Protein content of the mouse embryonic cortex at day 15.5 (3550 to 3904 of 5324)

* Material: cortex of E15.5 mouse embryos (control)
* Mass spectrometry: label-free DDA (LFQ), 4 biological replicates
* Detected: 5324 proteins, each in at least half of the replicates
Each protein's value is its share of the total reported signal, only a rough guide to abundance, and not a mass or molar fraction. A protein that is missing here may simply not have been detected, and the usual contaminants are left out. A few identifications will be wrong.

3550. Cwf19l1 [Q8CI33] [24 ppm]
3551. Zbtb8os [Q505B7] [24 ppm]
3552. Wdr55 [Q9CX97] [24 ppm]
3553. Sv2a [Q9JIS5] [24 ppm]
3554. Coq9 [Q8K1Z0] [24 ppm]
3555. Anxa7 [Q07076] [24 ppm]
3556. Lyrm4 [Q8K215] [24 ppm]
3557. Agps [Q8C0I1] [24 ppm]
3558. Cybc1 [Q3TYS2] [24 ppm]
3559. Dnaaf10 [Q8BGF3] [24 ppm]
3560. Scoc [Q78YZ6] [24 ppm]
3561. Max [P28574] [24 ppm]
3562. Isy1 [Q69ZQ2] [24 ppm]
3563. Rnf14 [Q9JI90] [24 ppm]
3564. Mid1 [O70583] [24 ppm]
3565. Chd8 [Q09XV5] [24 ppm]
3566. Sipa1l2 [Q80TE4] [24 ppm]
3567. Morf4l2 [Q9R0Q4] [24 ppm]
3568. Adgrl1 [Q80TR1] [24 ppm]
3569. Soat1 [Q61263] [24 ppm]
3570. Wasl [Q91YD9] [24 ppm]
3571. Cetn3 [O35648] [24 ppm]
3572. Pdp1 [Q3UV70] [24 ppm]
3573. Enc1 [O35709] [24 ppm]
3574. Vcam1 [P29533] [24 ppm]
3575. Cdh11 [P55288] [24 ppm]
3576. Cluh [Q5SW19] [24 ppm]
3577. Stag2 [O35638] [24 ppm]
3578. Med18 [Q9CZ82] [24 ppm]
3579. Lonp2 [Q9DBN5] [24 ppm]
3580. Eef1akmt2 [Q9D853] [24 ppm]
3581. Gdap1 [O88741] [24 ppm]
3582. Agk [Q9ESW4] [24 ppm]
3583. Ccnd2 [P30280] [24 ppm]
3584. Npepl1 [Q6NSR8] [24 ppm]
3585. Tsc2 [Q61037] [24 ppm]
3586. Arl15 [Q8BGR6] [24 ppm]
3587. Bcl2 [P10417] [23 ppm]
3588. Sirt1 [Q923E4] [23 ppm]
3589. Cdh4 [P39038] [23 ppm]
3590. Ube2s [Q921J4] [23 ppm]
3591. Rabl2 [E9Q9D5] [23 ppm]
3592. Cdc42bpa [Q3UU96] [23 ppm]
3593. Clip3 [B9EHT4] [23 ppm]
3594. Slc12a2 [P55012] [23 ppm]
3595. Gns [Q8BFR4] [23 ppm]
3596. Tenm2 [Q9WTS5] [23 ppm]
3597. Triap1 [Q9D8Z2] [23 ppm]
3598. Tex30 [Q3TUU5] [23 ppm]
3599. Mrpl53 [Q9D1H8] [23 ppm]
3600. Trappc4 [Q9ES56] [23 ppm]
3601. Vps35l [Q8BWQ6] [23 ppm]
3602. Mesd [Q9ERE7] [23 ppm]
3603. Cyhr1 [Q9QXA1] [23 ppm]
3604. Aamp [J3QN89] [23 ppm]
3605. Unc119 [Q9Z2R6] [23 ppm]
3606. Ddx18 [Q8K363] [23 ppm]
3607. Cip2a [Q8BWY9] [23 ppm]
3608. Pdzd11 [Q9CZG9] [23 ppm]
3609. Brap [Q99MP8] [23 ppm]
3610. Kif4 [P33174] [23 ppm]
3611. Trim3 [Q9R1R2] [23 ppm]
3612. Mrpl14 [Q9D1I6] [23 ppm]
3613. Cmtr1 [Q9DBC3] [23 ppm]
3614. Oard1 [Q8R5F3] [23 ppm]
3615. Timm23 [Q9WTQ8] [23 ppm]
3616. Apaf1 [O88879] [23 ppm]
3617. Pnpo [Q91XF0] [23 ppm]
3618. Kin [Q8K339] [23 ppm]
3619. Celsr1 [O35161] [23 ppm]
3620. Apbb1 [Q9QXJ1] [23 ppm]
3621. Mpdz [Q8VBX6] [23 ppm]
3622. Exoc1 [Q8R3S6] [23 ppm]
3623. Dhx57 [Q6P5D3] [23 ppm]
3624. Dicer1 [Q8R418] [23 ppm]
3625. Fhip1b [Q3U2I3] [23 ppm]
3626. Zhx2 [Q8C0C0] [23 ppm]
3627. Mapk14 [P47811] [23 ppm]
3628. Slc39a10 [Q6P5F6] [23 ppm]
3629. Vkorc1l1 [Q6TEK5] [23 ppm]
3630. Carnmt1 [Q80UY1] [23 ppm]
3631. Kbtbd11 [Q8BNW9] [23 ppm]
3632. Surf2 [P09926] [23 ppm]
3633. Mrps7 [Q80X85] [23 ppm]
3634. Zc3h7b [F8VPP8] [23 ppm]
3635. Mpzl1 [Q3TEW6] [23 ppm]
3636. Pom121 [Q8K3Z9] [23 ppm]
3637. Fam210b [Q9D8B6] [23 ppm]
3638. Gstm7 [Q80W21] [23 ppm]
3639. Supv3l1 [Q80YD1] [23 ppm]
3640. Pcyt1b [Q811Q9] [23 ppm]
3641. Yif1b [Q9CX30] [23 ppm]
3642. Atg16l1 [Q8C0J2] [23 ppm]
3643. Wdfy3 [Q6VNB8] [23 ppm]
3644. Ralgps2 [Q9ERD6] [23 ppm]
3645. Rab31 [Q921E2] [23 ppm]
3646. Exd2 [Q8VEG4] [23 ppm]
3647. Rhot2 [Q8JZN7] [23 ppm]
3648. Rab39b [Q8BHC1] [23 ppm]
3649. Tra2a [Q6PFR5] [23 ppm]
3650. Aaas [P58742] [23 ppm]
3651. Ppp2r2d [Q925E7] [23 ppm]
3652. Ago2 [Q8CJG0] [23 ppm]
3653. Wipi2 [Q80W47] [23 ppm]
3654. Mrpl38 [Q8K2M0] [23 ppm]
3655. Eif1ad [Q3THJ3] [23 ppm]
3656. Lrrc8a [Q80WG5] [23 ppm]
3657. Gfm1 [Q8K0D5] [23 ppm]
3658. Upf2 [A2AT37] [23 ppm]
3659. Hdac4 [Q6NZM9] [23 ppm]
3660. Mtmr7 [Q9Z2C9] [23 ppm]
3661. Mon2 [Q80TL7] [23 ppm]
3662. Rbbp6 [P97868] [23 ppm]
3663. Fibp [Q9JI19] [22 ppm]
3664. Kctd15 [Q8K0E1] [22 ppm]
3665. Slitrk1 [Q810C1] [22 ppm]
3666. Fam91a1 [Q3UVG3] [22 ppm]
3667. Taf10 [Q8K0H5] [22 ppm]
3668. Slc1a2 [P43006] [22 ppm]
3669. Med23 [Q80YQ2] [22 ppm]
3670. Eml2 [Q7TNG5] [22 ppm]
3671. Rad50 [P70388] [22 ppm]
3672. Prpf38b [Q80SY5] [22 ppm]
3673. Aplp1 [Q03157] [22 ppm]
3674. Tmem230 [Q8CIB6] [22 ppm]
3675. Syn3 [Q8JZP2] [22 ppm]
3676. Fech [P22315] [22 ppm]
3677. Abitram [Q80ZQ9] [22 ppm]
3678. Uri1 [Q3TLD5] [22 ppm]
3679. Itm2b [O89051] [22 ppm]
3680. Haus6 [Q6NV99] [22 ppm]
3681. Alkbh5 [Q3TSG4] [22 ppm]
3682. Bles03 [Q8VD62] [22 ppm]
3683. N4bp2 [F8VQG7] [22 ppm]
3684. Pcf11 [G3X9Z4] [22 ppm]
3685. Aldh1l1 [Q8R0Y6] [22 ppm]
3686. Snap23 [O09044] [22 ppm]
3687. Epn2 [Q8CHU3] [22 ppm]
3688. Insm1 [Q63ZV0] [22 ppm]
3689. Rpp25l [Q99JH1] [22 ppm]
3690. Sdhc [Q9CZB0] [22 ppm]
3691. Mrps5 [Q99N87] [22 ppm]
3692. Sez6l2 [Q4V9Z5] [22 ppm]
3693. Draxin [Q6PAL1] [22 ppm]
3694. Atp6ap2 [Q9CYN9] [22 ppm]
3695. Syt1 [P46096] [22 ppm]
3696. Ggps1 [Q9WTN0] [22 ppm]
3697. Dag1 [Q62165] [22 ppm]
3698. Gas7 [Q60780] [22 ppm]
3699. Phactr1 [Q2M3X8] [22 ppm]
3700. Tmem35a [Q9D328] [22 ppm]
3701. Srrm4 [Q8BKA3] [22 ppm]
3702. Mindy1 [Q76LS9] [22 ppm]
3703. Igfbp2 [P47877] [22 ppm]
3704. Casp2 [P29594] [22 ppm]
3705. Sec61g [P60060] [22 ppm]
3706. Ddx20 [Q9JJY4] [22 ppm]
3707. Vps51 [Q3UVL4] [22 ppm]
3708. Vps18 [Q8R307] [22 ppm]
3709. L2hgdh [Q91YP0] [22 ppm]
3710. Kdm3a [Q6PCM1] [22 ppm]
3711. Zfp266 [E9Q2S7] [22 ppm]
3712. Gss [P51855] [22 ppm]
3713. Setd1a [E9PYH6] [22 ppm]
3714. Flad1 [Q8R123] [22 ppm]
3715. Armh3 [Q6PD19] [22 ppm]
3716. Fam120c [Q8C3F2] [22 ppm]
3717. Fzd3 [Q61086] [22 ppm]
3718. Wdhd1 [P59328] [22 ppm]
3719. Homer3 [Q99JP6] [22 ppm]
3720. Afap1 [Q80YS6] [22 ppm]
3721. Med29 [Q9DB91] [22 ppm]
3722. Mia2 [Q91ZV0] [22 ppm]
3723. Tsc1 [Q9EP53] [22 ppm]
3724. Stk3 [Q9JI10] [22 ppm]
3725. Pwwp3a [Q6DID5] [22 ppm]
3726. Ptprd [Q64487] [22 ppm]
3727. Mrps26 [Q80ZS3] [22 ppm]
3728. Lefty1/Lefty2 [Q64280] [22 ppm]
3729. Mea1 [Q64327] [22 ppm]
3730. Twsg1 [Q9EP52] [22 ppm]
3731. Derl2 [Q8BNI4] [22 ppm]
3732. Taf6 [Q62311] [22 ppm]
3733. Srbd1 [Q497V5] [22 ppm]
3734. Ankrd46 [Q8BTZ5] [22 ppm]
3735. Abca1 [P41233] [22 ppm]
3736. Crlf3 [Q9Z2L7] [22 ppm]
3737. Lamtor4 [Q8CF66] [22 ppm]
3738. Kdm6a [O70546] [22 ppm]
3739. Camkv [Q3UHL1] [22 ppm]
3740. Dnajc17 [Q91WT4] [22 ppm]
3741. Pdxk [Q8K183] [22 ppm]
3742. Xrn1 [P97789] [22 ppm]
3743. Zfp57 [Q8C6P8] [21 ppm]
3744. Rabep2 [Q91WG2] [21 ppm]
3745. Man2c1 [Q91W89] [21 ppm]
3746. Hells [Q60848] [21 ppm]
3747. Cacnb1 [Q8R3Z5] [21 ppm]
3748. Ampd2 [Q9DBT5] [21 ppm]
3749. Rapgef2 [Q8CHG7] [21 ppm]
3750. Cacnb3 [P54285] [21 ppm]
3751. Dtd2 [Q8BHA3] [21 ppm]
3752. Zfp871 [Q80XN4] [21 ppm]
3753. Abr [Q5SSL4] [21 ppm]
3754. Tmem263 [Q9DAM7] [21 ppm]
3755. Hint3 [Q9CPS6] [21 ppm]
3756. Atp11c [Q9QZW0] [21 ppm]
3757. Brms1l [Q3U1T3] [21 ppm]
3758. Eri3 [Q8C460] [21 ppm]
3759. Casc3 [Q8K3W3] [21 ppm]
3760. Mthfd2l [D3YZG8] [21 ppm]
3761. Tbl1xr1 [Q8BHJ5] [21 ppm]
3762. Med15 [Q924H2] [21 ppm]
3763. Vamp4 [O70480] [21 ppm]
3764. Vps50 [Q8CI71] [21 ppm]
3765. Kbtbd7 [G5E8C2] [21 ppm]
3766. Cdk12 [Q14AX6] [21 ppm]
3767. Stk25 [Q9Z2W1] [21 ppm]
3768. Brf1 [Q8CFK2] [21 ppm]
3769. Znf512 [Q69Z99] [21 ppm]
3770. Far1 [Q922J9] [21 ppm]
3771. Mpp2 [Q9WV34] [21 ppm]
3772. Rere [Q80TZ9] [21 ppm]
3773. Bad [Q61337] [21 ppm]
3774. Ppm1l [Q8BHN0] [21 ppm]
3775. Abl2 [Q4JIM5] [21 ppm]
3776. Ccs [Q9WU84] [21 ppm]
3777. Atg7 [Q9D906] [21 ppm]
3778. Psmd10 [Q9Z2X2] [21 ppm]
3779. Uncharacterized protein KIAA1143 homolog (Q8K039) [21 ppm]
3780. Mnat1 [P51949] [21 ppm]
3781. Rmnd5a [Q80YQ8] [21 ppm]
3782. Ophn1 [Q99J31] [21 ppm]
3783. Ppp1r12c [Q3UMT1] [21 ppm]
3784. Pias4 [Q9JM05] [21 ppm]
3785. Rrp12 [Q6P5B0] [21 ppm]
3786. Ttc28 [Q80XJ3] [21 ppm]
3787. Fam110b [Q8C739] [21 ppm]
3788. Nectin1 [Q9JKF6] [21 ppm]
3789. Btaf1 [E9QAE3] [21 ppm]
3790. Ttl [P38585] [21 ppm]
3791. Rab2b [P59279] [21 ppm]
3792. Glrx2 [Q923X4] [21 ppm]
3793. Tiam2 [Q6ZPF3] [21 ppm]
3794. Zfp358 [E9Q8M1] [21 ppm]
3795. Sde2 [Q8K1J5] [21 ppm]
3796. Ngfr [Q9Z0W1] [21 ppm]
3797. Larp4b [Q6A0A2] [21 ppm]
3798. Tab1 [Q8CF89] [21 ppm]
3799. Hook1 [Q8BIL5] [21 ppm]
3800. Aar2 [Q9D2V5] [21 ppm]
3801. Nhp2 [Q9CRB2] [21 ppm]
3802. Gnai1 [B2RSH2] [21 ppm]
3803. Yeats4 [Q9CR11] [21 ppm]
3804. Commd10 [Q8JZY2] [21 ppm]
3805. Stau2 [Q8CJ67] [21 ppm]
3806. Camkk2 [Q8C078] [21 ppm]
3807. Nt5c3a [Q9D020] [21 ppm]
3808. Taf4 [A0A2I3BPN6] [21 ppm]
3809. Uncharacterized protein C2orf72 homolog (Q9CYS6) [21 ppm]
3810. Tatdn1 [Q6P8M1] [21 ppm]
3811. Rmc1 [Q8VC42] [21 ppm]
3812. Cog1 [Q9Z160] [21 ppm]
3813. Eipr1 [Q8K0G5] [21 ppm]
3814. Pten [O08586] [21 ppm]
3815. Arhgap5 [P97393] [21 ppm]
3816. Ttc9b [Q9D6E4] [21 ppm]
3817. Mmaa [Q8C7H1] [21 ppm]
3818. Septin4 [P28661] [21 ppm]
3819. Med20 [Q9R0X0] [21 ppm]
3820. Qser1 [A0A338P6K9] [21 ppm]
3821. Bcl9l [Q67FY2] [21 ppm]
3822. Usf1 [Q61069] [20 ppm]
3823. Nop53 [Q8BK35] [20 ppm]
3824. Cr1l [Q64735] [20 ppm]
3825. Atp2b2 [Q9R0K7] [20 ppm]
3826. Sltm [Q8CH25] [20 ppm]
3827. Mapk7 [Q9WVS8] [20 ppm]
3828. Nelfe [P19426] [20 ppm]
3829. Nop9 [Q8BMC4] [20 ppm]
3830. Mzt1 [Q8BUR9] [20 ppm]
3831. Mvk [Q9R008] [20 ppm]
3832. Dgcr8 [Q9EQM6] [20 ppm]
3833. Pdpk1 [Q9Z2A0] [20 ppm]
3834. Abhd6 [Q8R2Y0] [20 ppm]
3835. Ighg3 [P03987] [20 ppm]
3836. Caap1 [Q8VDY9] [20 ppm]
3837. Zfand6 [Q9DCH6] [20 ppm]
3838. Baiap2 [Q8BKX1] [20 ppm]
3839. Nub1 [P54729] [20 ppm]
3840. Mycbp2 [Q7TPH6] [20 ppm]
3841. Ralb [Q9JIW9] [20 ppm]
3842. Alkbh8 [Q80Y20] [20 ppm]
3843. Ndufaf7 [Q9CWG8] [20 ppm]
3844. Uncharacterized protein CXorf38 homolog (Q8C5K5) [20 ppm]
3845. Nifk [Q91VE6] [20 ppm]
3846. Pdcd2 [P46718] [20 ppm]
3847. Gfm2 [Q8R2Q4] [20 ppm]
3848. Ankhd1 [E9Q1M6] [20 ppm]
3849. Gprasp1 [Q5U4C1] [20 ppm]
3850. Apc [Q61315] [20 ppm]
3851. Pag1 [Q3U1F9] [20 ppm]
3852. Wdr91 [Q7TMQ7] [20 ppm]
3853. Prkrip1 [Q9CWV6] [20 ppm]
3854. Rpusd2 [Q149F1] [20 ppm]
3855. Nusap1 [Q9ERH4] [20 ppm]
3856. Chkb [O55229] [20 ppm]
3857. Dtx3 [Q80V91] [20 ppm]
3858. Timm10b [Q9WV96] [20 ppm]
3859. Gkap1 [Q9JMB0] [20 ppm]
3860. Degs1 [O09005] [20 ppm]
3861. Wnk1 [P83741] [20 ppm]
3862. Srsf9 [Q9D0B0] [20 ppm]
3863. Gramd1a [Q8VEF1] [20 ppm]
3864. Dhrs13 [Q5SS80] [20 ppm]
3865. Thoc7 [Q7TMY4] [20 ppm]
3866. Apoa2 [P09813] [20 ppm]
3867. Commd9 [Q8K2Q0] [20 ppm]
3868. Cmc2 [Q8K199] [20 ppm]
3869. Mapkapk2 [P49138] [20 ppm]
3870. St8sia2 [O35696] [20 ppm]
3871. Rfc5 [Q9D0F6] [20 ppm]
3872. Med12 [A2AGH6] [20 ppm]
3873. Aftph [Q80WT5] [20 ppm]
3874. Pex11b [Q9Z210] [20 ppm]
3875. Mrps6 [P58064] [20 ppm]
3876. Ercc2 [O08811] [20 ppm]
3877. Nek7 [Q9ES74] [20 ppm]
3878. Ei24 [Q61070] [20 ppm]
3879. Tbc1d24 [Q3UUG6] [20 ppm]
3880. Slc39a6 [Q8C145] [20 ppm]
3881. Ptpn9 [O35239] [20 ppm]
3882. Arsb [P50429] [20 ppm]
3883. Polr2e [Q80UW8] [20 ppm]
3884. Lims1 [Q99JW4] [20 ppm]
3885. Tcf12 [Q61286] [20 ppm]
3886. R3hdm2 [Q80TM6] [20 ppm]
3887. Mn1 [D3YWE6] [20 ppm]
3888. Avl9 [Q80U56] [20 ppm]
3889. Nr2f2 [P43135] [20 ppm]
3890. Fez1 [Q8K0X8] [20 ppm]
3891. Gstz1 [Q9WVL0] [20 ppm]
3892. Txlng [Q8BHN1] [20 ppm]
3893. Arl6 [O88848] [20 ppm]
3894. Tbk1 [Q9WUN2] [20 ppm]
3895. Pip4k2c [Q91XU3] [20 ppm]
3896. Armcx4 [E9PWM3] [20 ppm]
3897. Ncor1 [Q60974] [20 ppm]
3898. Pdrg1 [P59048] [20 ppm]
3899. Cog2 [Q921L5] [20 ppm]
3900. Brd8 [Q8R3B7] [20 ppm]
3901. Mrpl33 [Q9CQP0] [20 ppm]
3902. Ing3 [Q8VEK6] [20 ppm]
3903. Sbf2 [E9PXF8] [20 ppm]
3904. Setd1b [Q8CFT2] [19 ppm]